Poliovirus-infected versus mock-infected human Huh7 cells: whole-cell lysate proteome

Total lysates of Huh7 human hepatoma cells infected with poliovirus were compared with lysates of mock-infected cells. Poliovirus makes its proteins as one polyprotein and switches off cap-dependent host translation by cleaving initiation factors. Host protein levels in a whole lysate can therefore lag behind changes in what is being translated.

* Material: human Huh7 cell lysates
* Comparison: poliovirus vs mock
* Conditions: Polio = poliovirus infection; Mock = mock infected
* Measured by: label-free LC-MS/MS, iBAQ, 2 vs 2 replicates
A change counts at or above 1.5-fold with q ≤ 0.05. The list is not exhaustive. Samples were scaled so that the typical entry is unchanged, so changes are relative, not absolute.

Of 1600 proteins compared, 1 was higher and none lower in “Polio” than in “Mock”.

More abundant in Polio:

| id | protein name | fold change | replicates agreeing | q |
| --- | --- | --- | --- | --- |
| P03300 | Genome polyprotein | 1100x | 2/2 | 0.0002 |

The poliovirus polyprotein stands out, and it is essentially undetected in mock cells. In the total lysate, histones and ribosomal proteins tend to be lower in infected cells.